Title: TATB Sec-independent protein translocase protein TATB, chloroplastic, Oryza sativa

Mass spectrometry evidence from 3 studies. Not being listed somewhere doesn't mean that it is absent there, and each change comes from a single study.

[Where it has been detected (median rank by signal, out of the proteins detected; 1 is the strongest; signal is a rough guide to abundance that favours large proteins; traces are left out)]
- seed [rank 660 of 6000 (1 study)]
- leaf [rank 920 of 4500 (2 studies, 220 to 1600)]

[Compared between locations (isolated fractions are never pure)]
- seed vs leaf — Oryza sativa — quantified only in seed (n=3)